SCO7647 – Calcium binding protein, Streptomyces coelicolor

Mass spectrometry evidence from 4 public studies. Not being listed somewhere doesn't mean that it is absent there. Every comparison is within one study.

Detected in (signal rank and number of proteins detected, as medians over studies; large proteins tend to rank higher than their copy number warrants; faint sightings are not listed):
* cultured cells: no. 1000 of 2000 (3 studies, 240 to 1000)

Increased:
* 41 h vs 29 h after inoculation (after vs before phosphate depletion) [mycelium of Streptomyces coelicolor M145 from batch fermentations]: 2.1× (n=3)

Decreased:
* strain 2H1A vs wild type [Streptomyces coelicolor colonies grown on SFM agar]: quantified only in Wild type (n=3)
* strain 2H1I vs wild type [Streptomyces coelicolor colonies grown on SFM agar]: quantified only in Wild type (n=3)
* strain 8H1B vs wild type [Streptomyces coelicolor colonies grown on SFM agar]: quantified only in Wild type (n=3)
* strain 9H1A vs wild type [Streptomyces coelicolor colonies grown on SFM agar]: quantified only in Wild type (n=3)
* strain 9H1B vs wild type [Streptomyces coelicolor colonies grown on SFM agar]: quantified only in Wild type (n=3)